# SAUSA300_1904 Uncharacterized protein in Staphylococcus aureus

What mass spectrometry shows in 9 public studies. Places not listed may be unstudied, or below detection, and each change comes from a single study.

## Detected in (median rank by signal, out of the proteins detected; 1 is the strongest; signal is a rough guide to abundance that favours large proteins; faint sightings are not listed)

* cultured cells	#120 of 1400 (7 studies, 100 to 380)

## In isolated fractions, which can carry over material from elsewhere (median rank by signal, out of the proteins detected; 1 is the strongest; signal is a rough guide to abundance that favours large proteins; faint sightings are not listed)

* cultured cells, cell surface	#24 of 560 (1 study)
* cultured cells, culture medium	#280 of 1400 (1 study)

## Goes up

* secreted proteins (TCA-precipitated culture supernatant) of Staphylococcus aureus USA300 LAC grown in TSB for 15 h | xdrA mutant vs wild type, stationary phase (15 h) | 1.9-fold (n=3)
* secreted proteins from Staphylococcus aureus USA300 LAC cultures grown in TSB | 16 h vs 3 h of growth | 2.2-fold (n=4)
* Staphylococcus aureus JE2 (MRSA) cultures grown on agar | growth in milk vs growth on bovine serum | 2-fold (n=5)

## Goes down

* secreted proteins from Staphylococcus aureus USA300 LAC cultures grown in TSB | 6 h vs 3 h of growth | 3.3-fold (n=4)
* Staphylococcus aureus JE2 (MRSA) cultures grown on agar | growth on bovine serum vs growth on BHI | 2.8-fold (n=5)

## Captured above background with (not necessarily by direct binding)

* Staphylococcus aureus USA300 Lac (JE2) cells, UV-irradiated, biotin-clicked and streptavidin-enriched | 3 µM L15 probe vs DMSO | 2.8-fold (n=4)
* Staphylococcus aureus USA300 Lac (JE2) cells, UV-irradiated, biotin-clicked and streptavidin-enriched | 6 µM L15 probe vs DMSO | 4.7-fold (n=4)